Proteome of proliferating human LUHMES neuronal precursor cells (day 0) (rows 1–477 of 5734)

LUHMES cells are human embryonic mesencephalic precursor cells that are conditionally immortalized with a tetracycline-regulated v-myc gene. In growth medium with FGF they proliferate. Adding doxycycline, GDNF and cAMP switches off v-myc and drives them to become dopaminergic-like neurons. This sample is the wild-type population before differentiation begins.

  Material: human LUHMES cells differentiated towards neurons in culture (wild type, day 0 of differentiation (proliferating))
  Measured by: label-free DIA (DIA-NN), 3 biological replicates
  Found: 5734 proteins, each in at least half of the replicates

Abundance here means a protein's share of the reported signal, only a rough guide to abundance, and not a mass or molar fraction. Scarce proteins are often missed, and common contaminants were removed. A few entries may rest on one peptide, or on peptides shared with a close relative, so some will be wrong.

Heat shock protein HSP 90-beta (HSP90AB1): 1.4%; Histone H3-7 (H3-7): 1.2%; Tubulin alpha-4A chain (TUBA4A): 0.97%; Actin, cytoplasmic 2 (ACTG1): 0.94%; Glyceraldehyde-3-phosphate dehydrogenase (GAPDH): 0.89%; Histone H4 (H4C1): 0.89%; Macrophage migration inhibitory factor (MIF): 0.75%; Elongation factor 1-alpha 1 (EEF1A1): 0.72%; Histone H1.3 (H1-3): 0.65%; Heat shock cognate 71 kDa protein (HSPA8): 0.64%; L-lactate dehydrogenase B chain (LDHB): 0.62%; Pyruvate kinase PKM (PKM): 0.57%; Tubulin beta-4A chain (TUBB4A): 0.55%; Histone H2B type 2-E (H2BC21): 0.54%; Nucleoside diphosphate kinase B (NME2): 0.53%; 60 kDa heat shock protein, mitochondrial (HSPD1): 0.53%; Large ribosomal subunit protein uL15 (RPL27A): 0.5%.
Tubulin beta chain (TUBB): 0.45%; Alpha-enolase (ENO1): 0.44%; Peroxiredoxin-1 (PRDX1): 0.44%; Large ribosomal subunit protein P1 (RPLP1): 0.43%; Heterogeneous nuclear ribonucleoproteins C1/C2 (HNRNPC): 0.42%; Histone H1.5 (H1-5): 0.42%; ATP synthase F(1) complex subunit alpha, mitochondrial (ATP5F1A): 0.41%; L-lactate dehydrogenase A chain (LDHA): 0.41%; Histone H2AX (H2AX): 0.4%; Peptidyl-prolyl cis-trans isomerase A (PPIA): 0.37%; Tubulin beta-3 chain (TUBB3): 0.37%; Heterogeneous nuclear ribonucleoprotein A1 (HNRNPA1): 0.37%; Eukaryotic initiation factor 4A-I (EIF4A1): 0.37%; Nucleophosmin (NPM1): 0.36%; Heterogeneous nuclear ribonucleoproteins A2/B1 (HNRNPA2B1): 0.35%; Ubiquitin-ribosomal protein eS31 fusion protein (RPS27A): 0.33%; Large ribosomal subunit protein eL30 (RPL30): 0.33%.
10 kDa heat shock protein, mitochondrial (HSPE1): 0.32%; Elongation factor 2 (EEF2): 0.32%; Small ribosomal subunit protein uS13 (RPS18): 0.31%; Probable ATP-dependent RNA helicase DDX5 (DDX5): 0.31%; 14-3-3 protein epsilon (YWHAE): 0.31%; Stress-70 protein, mitochondrial (HSPA9): 0.3%; GTP-binding nuclear protein Ran (RAN): 0.3%; Small ribosomal subunit protein uS9 (RPS16): 0.29%; Small ribosomal subunit protein eS28 (RPS28): 0.29%; Small ribosomal subunit protein uS3 (RPS3): 0.29%; Small ribosomal subunit protein uS4 (RPS9): 0.29%; Large ribosomal subunit protein uL30 (RPL7): 0.28%; Small ribosomal subunit protein eS25 (RPS25): 0.28%; Large ribosomal subunit protein eL6 (RPL6): 0.27%; Nucleolin (NCL): 0.27%; ADP/ATP translocase 3 (SLC25A6): 0.27%; Tubulin alpha-1C chain (TUBA1C): 0.27%.
ATP synthase F(1) complex subunit beta, mitochondrial (ATP5F1B): 0.27%; Profilin-1 (PFN1): 0.26%; Tubulin beta-2B chain (TUBB2B): 0.26%; Stathmin (STMN1): 0.26%; Small ribosomal subunit protein RACK1 (RACK1): 0.26%; Heterogeneous nuclear ribonucleoprotein D0 (HNRNPD): 0.26%; Malate dehydrogenase, mitochondrial (MDH2): 0.26%; Histone H2A type 1-D (H2AC7): 0.25%; Small ribosomal subunit protein eS1 (RPS3A): 0.25%; Small ribosomal subunit protein uS15 (RPS13): 0.24%; Large ribosomal subunit protein eL27 (RPL27): 0.24%; Heterogeneous nuclear ribonucleoprotein U (HNRNPU): 0.24%; Heterogeneous nuclear ribonucleoprotein K (HNRNPK): 0.23%; Small ribosomal subunit protein uS11 (RPS14): 0.23%; Phosphatidylethanolamine-binding protein 1 (PEBP1): 0.23%; Large ribosomal subunit protein eL14 (RPL14): 0.23%; Large ribosomal subunit protein uL5 (RPL11): 0.23%.
Small ribosomal subunit protein eS6 (RPS6): 0.22%; Large ribosomal subunit protein P2 (RPLP2): 0.22%; Small ribosomal subunit protein uS2 (RPSA): 0.22%; Large ribosomal subunit protein eL18 (RPL18): 0.22%; Prostaglandin E synthase 3 (PTGES3): 0.21%; Creatine kinase B-type (CKB): 0.21%; Heat shock 70 kDa protein 6 (HSPA6): 0.21%; Large ribosomal subunit protein uL2 (RPL8): 0.21%; Small ribosomal subunit protein eS4, X isoform (RPS4X): 0.21%; Nucleosome assembly protein 1-like 1 (NAP1L1): 0.2%; Large ribosomal subunit protein eL13 (RPL13): 0.2%; Small ribosomal subunit protein uS7 (RPS5): 0.2%; Small ribosomal subunit protein eS10 (RPS10): 0.2%; Fatty acid synthase (FASN): 0.2%; Phosphoglycerate mutase 1 (PGAM1): 0.2%; Triosephosphate isomerase (TPI1): 0.2%; Large ribosomal subunit protein uL1 (RPL10A): 0.2%.
Large ribosomal subunit protein uL24 (RPL26): 0.19%; Small ribosomal subunit protein uS8 (RPS15A): 0.19%; Large ribosomal subunit protein uL3 (RPL3): 0.19%; Complement component 1 Q subcomponent-binding protein, mitochondrial (C1QBP): 0.19%; Serine/arginine-rich splicing factor 6 (SRSF6): 0.18%; Nucleoside diphosphate kinase A (NME1): 0.18%; Small ribosomal subunit protein eS8 (RPS8): 0.18%; Peroxiredoxin-6 (PRDX6): 0.18%; Large ribosomal subunit protein uL4 (RPL4): 0.18%; Large ribosomal subunit protein eL31 (RPL31): 0.18%; Large ribosomal subunit protein eL22 (RPL22): 0.18%; Vimentin (VIM): 0.18%; Poly(rC)-binding protein 2 (PCBP2): 0.18%; Small ribosomal subunit protein uS5 (RPS2): 0.17%; Small ribosomal subunit protein eS7 (RPS7): 0.17%; Histone H2A.Z (H2AZ1/H2AZ2): 0.17%; Histone H3.3 (H3-3A): 0.17%.
Contactin-associated protein-like 4 (CNTNAP4): 0.17%; Polyadenylate-binding protein 1 (PABPC1): 0.16%; Large ribosomal subunit protein uL11 (RPL12): 0.16%; T-complex protein 1 subunit gamma (CCT3): 0.16%; 14-3-3 protein zeta/delta (YWHAZ): 0.16%; Fatty acid-binding protein 5 (FABP5): 0.16%; Heat shock protein HSP 90-alpha (HSP90AA1): 0.16%; Proliferation-associated protein 2G4 (PA2G4): 0.16%; Serine/arginine-rich splicing factor 1 (SRSF1): 0.16%; Large ribosomal subunit protein eL36 (RPL36): 0.16%; Glutathione S-transferase P (GSTP1): 0.16%; Peroxiredoxin-2 (PRDX2): 0.16%; Endoplasmin (HSP90B1): 0.16%; Ezrin (EZR): 0.15%; Protein disulfide-isomerase A3 (PDIA3): 0.15%; Large ribosomal subunit protein eL15 (RPL15): 0.15%; T-complex protein 1 subunit theta (CCT8): 0.15%.
Serine/arginine-rich splicing factor 3 (SRSF3): 0.15%; Histone H2B type 1-L (H2BC13): 0.15%; Small ribosomal subunit protein eS24 (RPS24): 0.15%; Elongation factor 1-gamma (EEF1G): 0.15%; Large ribosomal subunit protein uL22 (RPL17): 0.15%; Fructose-bisphosphate aldolase A (ALDOA): 0.15%; Ubiquitin-conjugating enzyme E2 N (UBE2N): 0.15%; Small ribosomal subunit protein eS12 (RPS12): 0.15%; Bifunctional phosphoribosylaminoimidazole carboxylase/phosphoribosylaminoimidazole succinocarboxamide synthetase (PAICS): 0.15%; rRNA 2'-O-methyltransferase fibrillarin (FBL): 0.14%; Large ribosomal subunit protein eL20 (RPL18A): 0.14%; Interleukin enhancer-binding factor 3 (ILF3): 0.14%; Large ribosomal subunit protein uL29 (RPL35): 0.14%; Small ribosomal subunit protein uS17 (RPS11): 0.14%; Small nuclear ribonucleoprotein E (SNRPE): 0.14%; Small ribosomal subunit protein uS10 (RPS20): 0.14%; Large ribosomal subunit protein uL18 (RPL5): 0.14%.
Cofilin-1 (CFL1): 0.14%; Large ribosomal subunit protein uL14 (RPL23): 0.14%; T-complex protein 1 subunit delta (CCT4): 0.14%; Large ribosomal subunit protein uL13 (RPL13A): 0.14%; DNA repair nuclease/redox regulator APEX1 (APEX1): 0.13%; Heterogeneous nuclear ribonucleoprotein M (HNRNPM): 0.13%; T-complex protein 1 subunit eta (CCT7): 0.13%; Large ribosomal subunit protein uL23 (RPL23A): 0.13%; Heat shock protein 75 kDa, mitochondrial (TRAP1): 0.13%; Small ribosomal subunit protein eS21 (RPS21): 0.13%; Thioredoxin-dependent peroxide reductase, mitochondrial (PRDX3): 0.13%; Rab GDP dissociation inhibitor beta (GDI2): 0.13%; Large ribosomal subunit protein eL8 (RPL7A): 0.13%; Large ribosomal subunit protein eL24 (RPL24): 0.13%; Inorganic pyrophosphatase (PPA1): 0.13%; Spliceosome RNA helicase DDX39B (DDX39B): 0.13%; Transketolase (TKT): 0.13%.
Large ribosomal subunit protein eL19 (RPL19): 0.13%; Histone H2A type 2-B (H2AC21): 0.13%; Heterogeneous nuclear ribonucleoprotein H (HNRNPH1): 0.13%; Importin subunit beta-1 (KPNB1): 0.13%; Ubiquitin carboxyl-terminal hydrolase isozyme L1 (UCHL1): 0.13%; T-complex protein 1 subunit alpha (TCP1): 0.13%; Protein CutA (CUTA): 0.13%; Nascent polypeptide-associated complex subunit alpha, muscle-specific form (NACA): 0.12%; Stress-induced-phosphoprotein 1 (STIP1): 0.12%; Xaa-Pro aminopeptidase 3 (XPNPEP3): 0.12%; Malate dehydrogenase, cytoplasmic (MDH1): 0.12%; Ran-specific GTPase-activating protein (RANBP1): 0.12%; Large ribosomal subunit protein eL21 (RPL21): 0.12%; Calreticulin (CALR): 0.12%; Small ribosomal subunit protein eS27 (RPS27): 0.12%; Small ribosomal subunit protein eS19 (RPS19): 0.11%; Ubiquitin-like modifier-activating enzyme 1 (UBA1): 0.11%.
Phosphoglycerate kinase 1 (PGK1): 0.11%; Interleukin enhancer-binding factor 2 (ILF2): 0.11%; Large ribosomal subunit protein uL10 (RPLP0): 0.11%; Protein SET (SET): 0.11%; ATP synthase F(0) complex subunit g, mitochondrial (ATP5MG): 0.11%; Poly(rC)-binding protein 1 (PCBP1): 0.11%; Protein disulfide-isomerase A6 (PDIA6): 0.11%; Dihydropyrimidinase-related protein 2 (DPYSL2): 0.11%; Elongation factor 1-delta (EEF1D): 0.11%; Argininosuccinate synthase (ASS1): 0.11%; Adenosylhomocysteinase (AHCY): 0.11%; Serine/arginine-rich splicing factor 7 (SRSF7): 0.11%; RNA-binding protein FUS (FUS): 0.11%; Prohibitin-2 (PHB2): 0.11%; Endoplasmic reticulum chaperone BiP (HSPA5): 0.11%; Heat shock 70 kDa protein 4 (HSPA4): 0.11%; High mobility group protein B1 (HMGB1): 0.11%.
Importin subunit alpha-1 (KPNA2): 0.11%; Splicing factor, proline- and glutamine-rich (SFPQ): 0.11%; Peptidyl-prolyl cis-trans isomerase B (PPIB): 0.11%; Heterogeneous nuclear ribonucleoprotein R (HNRNPR): 0.11%; Lamina-associated polypeptide 2, isoform alpha (TMPO): 0.1%; Eukaryotic translation initiation factor 5A-1 (EIF5A): 0.1%; Elongation factor 1-beta (EEF1B2): 0.1%; Non-POU domain-containing octamer-binding protein (NONO): 0.1%; D-3-phosphoglycerate dehydrogenase (PHGDH): 0.1%; Acidic leucine-rich nuclear phosphoprotein 32 family member A (ANP32A): 0.1%; ATP synthase F(0) complex subunit f, mitochondrial (ATP5MF): 0.1%; Small nuclear ribonucleoprotein Sm D2 (SNRPD2): 0.1%; X-ray repair cross-complementing protein 6 (XRCC6): 0.1%; Protein arginine N-methyltransferase 1 (PRMT1): 0.1%; Elongation factor Tu, mitochondrial (TUFM): 0.099%; T-complex protein 1 subunit beta (CCT2): 0.099%; ATP-dependent RNA helicase A (DHX9): 0.099%.
Transcription intermediary factor 1-beta (TRIM28): 0.098%; Polypyrimidine tract-binding protein 1 (PTBP1): 0.098%; Calmodulin-1 (CALM1/CALM2/CALM3): 0.098%; Large ribosomal subunit protein eL38 (RPL38): 0.098%; Large ribosomal subunit protein uL16 (RPL10): 0.097%; Large ribosomal subunit protein eL32 (RPL32): 0.097%; Large ribosomal subunit protein eL34 (RPL34): 0.097%; Heterogeneous nuclear ribonucleoprotein A3 (HNRNPA3): 0.097%; ATP-dependent RNA helicase DDX3X (DDX3X): 0.096%; Signal recognition particle 14 kDa protein (SRP14): 0.095%; Tropomyosin alpha-4 chain (TPM4): 0.095%; S-adenosylmethionine synthase isoform type-2 (MAT2A): 0.095%; Prohibitin 1 (PHB1): 0.095%; Mitotic checkpoint serine/threonine-protein kinase BUB1 (BUB1): 0.095%; Large ribosomal subunit protein eL42 (RPL36A): 0.094%; Large ribosomal subunit protein eL29 (RPL29): 0.094%; Poly [ADP-ribose] polymerase 1 (PARP1): 0.094%.
T-complex protein 1 subunit epsilon (CCT5): 0.093%; Cytochrome c oxidase subunit 2 (MT-CO2): 0.093%; Large ribosomal subunit protein uL6 (RPL9): 0.092%; Serine hydroxymethyltransferase, mitochondrial (SHMT2): 0.09%; Y-box-binding protein 1 (YBX1): 0.09%; Transitional endoplasmic reticulum ATPase (VCP): 0.089%; Neutral alpha-glucosidase AB (GANAB): 0.089%; Heat shock protein 105 kDa (HSPH1): 0.089%; Small nuclear ribonucleoprotein Sm D3 (SNRPD3): 0.087%; Serine/arginine-rich splicing factor 2 (SRSF2): 0.087%; Small ribosomal subunit protein eS17 (RPS17): 0.087%; Ras-related protein Rab-1A (RAB1A): 0.087%; RNA-binding motif protein, X chromosome (RBMX): 0.086%; X-ray repair cross-complementing protein 5 (XRCC5): 0.086%; Heterogeneous nuclear ribonucleoprotein D-like (HNRNPDL): 0.086%; T-complex protein 1 subunit zeta (CCT6A): 0.084%; Core histone macro-H2A.2 (MACROH2A2): 0.084%.
Nucleolar RNA helicase 2 (DDX21): 0.084%; Parkinson disease protein 7 (PARK7): 0.083%; Far upstream element-binding protein 2 (KHSRP): 0.083%; Thioredoxin (TXN): 0.083%; Importin-5 (IPO5): 0.082%; Barrier-to-autointegration factor (BANF1): 0.082%; Inosine-5'-monophosphate dehydrogenase 2 (IMPDH2): 0.082%; Eukaryotic translation initiation factor 3 subunit A (EIF3A): 0.081%; NHP2-like protein 1 (SNU13): 0.081%; C-1-tetrahydrofolate synthase, cytoplasmic (MTHFD1): 0.081%; Calcyclin-binding protein (CACYBP): 0.08%; Pre-mRNA-processing factor 19 (PRPF19): 0.08%; Nuclear autoantigenic sperm protein (NASP): 0.08%; Calnexin (CANX): 0.08%; Cytochrome c (CYCS): 0.079%; Core histone macro-H2A.1 (MACROH2A1): 0.079%; ATP-citrate synthase (ACLY): 0.079%.
Eukaryotic initiation factor 4A-III (EIF4A3): 0.079%; Heterogeneous nuclear ribonucleoprotein Q (SYNCRIP): 0.079%; Glucose-6-phosphate isomerase (GPI): 0.079%; Cullin-associated NEDD8-dissociated protein 1 (CAND1): 0.079%; Small ribosomal subunit protein uS12 (RPS23): 0.079%; 14-3-3 protein theta (YWHAQ): 0.079%; FACT complex subunit SSRP1 (SSRP1): 0.078%; Non-selective voltage-gated ion channel VDAC2 (VDAC2): 0.077%; Bifunctional purine biosynthesis protein ATIC (ATIC): 0.077%; Proliferating cell nuclear antigen (PCNA): 0.077%; SERPINE1 mRNA-binding protein 1 (SERBP1): 0.077%; Histone-binding protein RBBP4 (RBBP4): 0.077%; ELAV-like protein 1 (ELAVL1): 0.077%; Creatine kinase U-type, mitochondrial (CKMT1A): 0.077%; 6-phosphogluconate dehydrogenase, decarboxylating (PGD): 0.077%; Proteasome subunit alpha type-7 (PSMA7): 0.076%; Ubiquitin-like FUBI-ribosomal protein eS30 fusion protein (FAU): 0.076%.
Superoxide dismutase [Cu-Zn] (SOD1): 0.076%; Fascin (FSCN1): 0.076%; Citrate synthase, mitochondrial (CS): 0.075%; Lamin-B1 (LMNB1): 0.075%; DNA polymerase delta catalytic subunit (POLD1): 0.075%; Leucine-rich PPR motif-containing protein, mitochondrial (LRPPRC): 0.075%; Heterogeneous nuclear ribonucleoprotein A0 (HNRNPA0): 0.074%; CCHC-type zinc finger nucleic acid binding protein (CNBP): 0.074%; Aspartate aminotransferase, mitochondrial (GOT2): 0.074%; 14-3-3 protein gamma (YWHAG): 0.073%; Tubulin-like protein alpha-4B (TUBA4B): 0.072%, seen in 2 of 3; Phosphoserine aminotransferase (PSAT1): 0.072%; Adenine phosphoribosyltransferase (APRT): 0.072%; GMP synthase [glutamine-hydrolyzing] (GMPS): 0.072%; Small ribosomal subunit protein eS26 (RPS26): 0.072%; Proteasome subunit beta type-2 (PSMB2): 0.072%; Low molecular weight phosphotyrosine protein phosphatase (ACP1): 0.071%.
Exportin-2 (CSE1L): 0.071%; Large ribosomal subunit protein eL33 (RPL35A): 0.071%; Non-selective voltage-gated ion channel VDAC3 (VDAC3): 0.071%; Matrin-3 (MATR3): 0.071%; Clathrin heavy chain 1 (CLTC): 0.07%; Lupus La protein (SSB): 0.07%; Hsc70-interacting protein (ST13): 0.07%; Large ribosomal subunit protein eL28 (RPL28): 0.07%; Activated RNA polymerase II transcriptional coactivator p15 (SUB1): 0.069%; FACT complex subunit SPT16 (SUPT16H): 0.069%; Serine/threonine-protein phosphatase 2A catalytic subunit alpha isoform (PPP2CA): 0.068%; Solute carrier family 25 member 3 (SLC25A3): 0.068%; Protein RCC2 (RCC2): 0.068%; Chloride intracellular channel protein 1 (CLIC1): 0.068%; Far upstream element-binding protein 1 (FUBP1): 0.067%; Trifunctional purine biosynthetic protein adenosine-3 (GART): 0.066%; Insulin-like growth factor 2 mRNA-binding protein 1 (IGF2BP1): 0.065%.
Ras GTPase-activating protein-binding protein 1 (G3BP1): 0.065%; ATP synthase peripheral stalk subunit b, mitochondrial (ATP5PB): 0.065%; High mobility group protein HMG-I/HMG-Y (HMGA1): 0.065%; Eukaryotic translation initiation factor 3 subunit C (EIF3C): 0.064%; Phosphoribosylformylglycinamidine synthase (PFAS): 0.064%; U1 small nuclear ribonucleoprotein 70 kDa (SNRNP70): 0.063%; Cytochrome c oxidase subunit 4 isoform 1, mitochondrial (COX4I1): 0.063%; Cytosolic non-specific dipeptidase (CNDP2): 0.063%; Importin-7 (IPO7): 0.063%; Aldo-keto reductase family 1 member B1 (AKR1B1): 0.062%; Proteasome subunit beta type-1 (PSMB1): 0.062%; Activator of 90 kDa heat shock protein ATPase homolog 1 (AHSA1): 0.062%; Drebrin (DBN1): 0.062%; Multifunctional protein CAD (CAD): 0.062%; Protein S100-A6 (S100A6): 0.062%; Putative small nuclear ribonucleoprotein G-like protein 15 (SNRPGP15/SNRPG): 0.062%; Rho GDP-dissociation inhibitor 1 (ARHGDIA): 0.061%.
ATP synthase peripheral stalk subunit OSCP, mitochondrial (ATP5PO): 0.061%; Methionine--tRNA ligase, cytoplasmic (MARS1): 0.061%; RNA-binding protein EWS (EWSR1): 0.06%; Non-selective voltage-gated ion channel VDAC1 (VDAC1): 0.059%; Bleomycin hydrolase (BLMH): 0.059%; Histone deacetylase 2 (HDAC2): 0.059%; Threonine--tRNA ligase 1, cytoplasmic (TARS1): 0.059%; Alpha-actinin-4 (ACTN4): 0.059%; Peptidyl-prolyl cis-trans isomerase FKBP4 (FKBP4): 0.059%; Acidic leucine-rich nuclear phosphoprotein 32 family member B (ANP32B): 0.058%; Flap endonuclease 1 (FEN1): 0.058%; Eukaryotic translation initiation factor 3 subunit K (EIF3K): 0.058%; Small ubiquitin-related modifier 2 (SUMO2): 0.058%; Small nuclear ribonucleoprotein Sm D1 (SNRPD1): 0.057%; Serine/arginine-rich splicing factor 9 (SRSF9): 0.057%; Deoxyuridine 5'-triphosphate nucleotidohydrolase, mitochondrial (DUT): 0.057%; Annexin A5 (ANXA5): 0.057%.
Ubiquitin-conjugating enzyme E2 L3 (UBE2L3): 0.057%; Spermidine synthase (SRM): 0.056%; Heterogeneous nuclear ribonucleoprotein L (HNRNPL): 0.056%; Amino acid transporter heavy chain SLC3A2 (SLC3A2): 0.055%; ADP-ribosylation factor 4 (ARF4): 0.055%; Nucleosome assembly protein 1-like 4 (NAP1L4): 0.055%; Serine/threonine-protein phosphatase PP1-alpha catalytic subunit (PPP1CA): 0.055%; Cytosol aminopeptidase (LAP3): 0.055%; Staphylococcal nuclease domain-containing protein 1 (SND1): 0.054%; Non-histone chromosomal protein HMG-17 (HMGN2): 0.054%; Eukaryotic translation initiation factor 4H (EIF4H): 0.054%; Heterogeneous nuclear ribonucleoprotein H3 (HNRNPH3): 0.054%; Splicing factor U2AF 65 kDa subunit (U2AF2): 0.054%; Isoleucine--tRNA ligase, cytoplasmic (IARS1): 0.054%; Ubiquilin-1 (UBQLN1): 0.053%; ATP synthase F(1) complex subunit gamma, mitochondrial (ATP5F1C): 0.053%; RuvB-like 1 (RUVBL1): 0.053%.
Eukaryotic translation initiation factor 3 subunit B (EIF3B): 0.053%; Methylosome subunit pICln (CLNS1A): 0.053%; Polyadenylate-binding protein 4 (PABPC4): 0.053%; Heterogeneous nuclear ribonucleoprotein F (HNRNPF): 0.053%; Acetyl-CoA acetyltransferase, mitochondrial (ACAT1): 0.052%; Ribosomal L1 domain-containing protein 1 (RSL1D1): 0.052%; Proteasome subunit alpha type-4 (PSMA4): 0.052%; 26S proteasome regulatory subunit 6A (PSMC3): 0.052%; Leucine-rich repeat-containing protein 59 (LRRC59): 0.052%; Bifunctional methylenetetrahydrofolate dehydrogenase/cyclohydrolase, mitochondrial (MTHFD2): 0.051%; Asparagine--tRNA ligase, cytoplasmic (NARS1): 0.051%; Serine/threonine-protein phosphatase 2A 65 kDa regulatory subunit A alpha isoform (PPP2R1A): 0.051%; Endoplasmic reticulum resident protein 29 (ERP29): 0.051%; 26S proteasome regulatory subunit 10B (PSMC6): 0.051%; Basigin (BSG): 0.051%; Ras-related C3 botulinum toxin substrate 1 (RAC1): 0.05%; Transmembrane protein 33 (TMEM33): 0.05%.
Tubulin-specific chaperone A (TBCA): 0.05%; ADP-ribosylation factor 1 (ARF1): 0.05%; Platelet-activating factor acetylhydrolase IB subunit alpha1 (PAFAH1B3): 0.05%; Signal recognition particle 9 kDa protein (SRP9): 0.05%; Importin subunit alpha-8 (KPNA7): 0.05%; RuvB-like 2 (RUVBL2): 0.05%; Isocitrate dehydrogenase [NADP] cytoplasmic (IDH1): 0.05%; DNA replication licensing factor MCM7 (MCM7): 0.05%; Methionine adenosyltransferase 2 subunit beta (MAT2B): 0.05%; Peptidyl-prolyl cis-trans isomerase FKBP3 (FKBP3): 0.049%; Cytochrome c oxidase subunit 5B, mitochondrial (COX5B): 0.049%; Aspartate--tRNA ligase, cytoplasmic (DARS1): 0.049%; Ras-related protein Rab-7a (RAB7A): 0.049%; Splicing factor 3B subunit 3 (SF3B3): 0.049%; Proteasome subunit alpha type-6 (PSMA6): 0.049%; ATP-dependent RNA helicase DHX15 (DHX15): 0.049%; Single-stranded DNA-binding protein, mitochondrial (SSBP1): 0.049%.
14-3-3 protein beta/alpha (YWHAB): 0.048%; Elongin-B (ELOB): 0.048%; Multifunctional methyltransferase subunit TRM112-like protein (TRMT112): 0.048%; Cytochrome c1, heme protein, mitochondrial (CYC1): 0.048%; Ribose-phosphate pyrophosphokinase 1 (PRPS1): 0.048%; Inorganic pyrophosphatase 2, mitochondrial (PPA2): 0.048%; ADP/ATP translocase 2 (SLC25A5): 0.048%; Cytochrome c oxidase subunit 5A, mitochondrial (COX5A): 0.048%; Regulator of chromosome condensation (RCC1): 0.048%; TAR DNA-binding protein 43 (TARDBP): 0.048%; Ubiquitin-conjugating enzyme E2 variant 1 (UBE2V1): 0.048%; Small ribosomal subunit protein uS14 (RPS29): 0.047%; Pyruvate dehydrogenase E1 component subunit alpha, somatic form, mitochondrial (PDHA1): 0.047%; Eukaryotic translation initiation factor 6 (EIF6): 0.047%; Dynein light chain 1, cytoplasmic (DYNLL1): 0.047%; Microtubule-associated protein 1 light chain 3 alpha (MAP1LC3A): 0.047%; Mitochondrial import receptor subunit TOM22 homolog (TOMM22): 0.047%.
Platelet-activating factor acetylhydrolase IB subunit alpha2 (PAFAH1B2): 0.047%; Transgelin-2 (TAGLN2): 0.047%; Leukotriene A-4 hydrolase (LTA4H): 0.047%; Leucine--tRNA ligase, cytoplasmic (LARS1): 0.046%; Branched-chain-amino-acid aminotransferase, cytosolic (BCAT1): 0.046%; Mitochondrial import inner membrane translocase subunit Tim13 (TIMM13): 0.046%; Dolichyl-diphosphooligosaccharide--protein glycosyltransferase subunit 1 (RPN1): 0.046%; Nucleolar and coiled-body phosphoprotein 1 (NOLC1): 0.046%; Transforming protein RhoA (RHOA): 0.046%; SUMO-conjugating enzyme UBC9 (UBE2I): 0.045%; Methylosome protein WDR77 (WDR77): 0.045%; Eukaryotic peptide chain release factor subunit 1 (ETF1): 0.045%; Eukaryotic translation initiation factor 2 subunit 1 (EIF2S1): 0.045%; Probable ATP-dependent RNA helicase DDX17 (DDX17): 0.045%; F-actin-capping protein subunit alpha-1 (CAPZA1): 0.045%; S-phase kinase-associated protein 1 (SKP1): 0.045%; Programmed cell death protein 5 (PDCD5): 0.045%.
Ubiquitin-conjugating enzyme E2 D2 (UBE2D2): 0.044%; Annexin A6 (ANXA6): 0.044%; DNA-dependent protein kinase catalytic subunit (PRKDC): 0.044%; Thioredoxin domain-containing protein 17 (TXNDC17): 0.044%; Ubiquitin-conjugating enzyme E2 variant 2 (UBE2V2): 0.044%; Pre-mRNA-processing-splicing factor 8 (PRPF8): 0.044%; UV excision repair protein RAD23 homolog B (RAD23B): 0.044%; Protein mago nashi homolog (MAGOH/MAGOHB): 0.043%; Valine--tRNA ligase (VARS1): 0.043%; KH domain-containing, RNA-binding, signal transduction-associated protein 1 (KHDRBS1): 0.043%; CTP synthase 1 (CTPS1): 0.043%; Cytochrome c oxidase subunit 7A2, mitochondrial (COX7A2): 0.043%; Serine/arginine repetitive matrix protein 2 (SRRM2): 0.043%; DNA damage-binding protein 1 (DDB1): 0.043%; Cyclin-dependent kinase 1 (CDK1): 0.043%; Katanin p60 ATPase-containing subunit A-like 2 (KATNAL2): 0.042%, seen in 2 of 3; Eukaryotic translation initiation factor 4E (EIF4E): 0.042%.
Sodium/potassium-transporting ATPase subunit beta-3 (ATP1B3): 0.042%; Amidophosphoribosyltransferase (PPAT): 0.042%; U2 small nuclear ribonucleoprotein A' (SNRPA1): 0.042%; DNA replication licensing factor MCM3 (MCM3): 0.042%; Tyrosine--tRNA ligase, cytoplasmic (YARS1): 0.042%; ATP synthase peripheral stalk subunit d, mitochondrial (ATP5PD): 0.042%; Adenylate kinase 2, mitochondrial (AK2): 0.042%; Medium-chain specific acyl-CoA dehydrogenase, mitochondrial (ACADM): 0.042%; DNA replication licensing factor MCM2 (MCM2): 0.041%; Far upstream element-binding protein 3 (FUBP3): 0.041%; Hydroxymethylglutaryl-CoA synthase, cytoplasmic (HMGCS1): 0.041%; Lactoylglutathione lyase (GLO1): 0.041%; Ubiquitin-conjugating enzyme E2 K (UBE2K): 0.041%; Nestin (NES): 0.041%; Cytosolic acyl coenzyme A thioester hydrolase (ACOT7): 0.041%; Ubiquitin carboxyl-terminal hydrolase 5 (USP5): 0.041%; mRNA turnover protein 4 homolog (MRTO4): 0.041%.
U6 snRNA-associated Sm-like protein LSm3 (LSM3): 0.041%; Microtubule-associated protein 1B (MAP1B): 0.041%; Serine/arginine-rich splicing factor 10 (SRSF10): 0.04%; WD repeat-containing protein 64 (WDR64): 0.04%; Peroxiredoxin-5, mitochondrial (PRDX5): 0.04%; BUB3-interacting and GLEBS motif-containing protein ZNF207 (ZNF207): 0.04%; Delta-1-pyrroline-5-carboxylate synthase (ALDH18A1): 0.04%; Stomatin-like protein 2, mitochondrial (STOML2): 0.04%; Putative heat shock protein HSP 90-beta 4 (HSP90AB4P): 0.04%; Small nuclear ribonucleoprotein-associated proteins B and B' (SNRPB): 0.04%; Splicing factor 3B subunit 1 (SF3B1): 0.04%; Cytochrome c oxidase subunit NDUFA4 (NDUFA4): 0.04%; Tubulin alpha-3C chain (TUBA3C/TUBA3D/TUBA3E): 0.039%; Eukaryotic translation initiation factor 3 subunit F (EIF3F): 0.039%; High mobility group protein B3 (HMGB3): 0.039%; Fatty acid-binding protein, heart (FABP3): 0.039%; Proteasome subunit alpha type-1 (PSMA1): 0.039%.
Lysine--tRNA ligase (KARS1): 0.039%.

Chaperones, histones, cytoskeletal proteins, glycolytic enzymes and ribosomal proteins dominate the top, as expected for a dividing cell line. The neuronal beta-tubulin TUBB3 already ranks among the abundant proteins in these undifferentiated precursors.